**Streptomyces albus Pentachlorophenol monooxygenase (SSHG_01498)**

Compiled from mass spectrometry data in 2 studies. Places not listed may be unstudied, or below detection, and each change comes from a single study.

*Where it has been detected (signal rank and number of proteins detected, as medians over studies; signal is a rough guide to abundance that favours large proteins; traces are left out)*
• cultured cells: rank 190 of 2200 (1 study)

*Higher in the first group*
• 1 copy of CYP119 vs control strain without CYP119 [Streptomyces albus cultures grown in test tubes for 1 day]: 16x (n=6)
• 3 copies of CYP119 vs control strain without CYP119 [Streptomyces albus cultures grown in test tubes for 1 day]: 16x (n=6)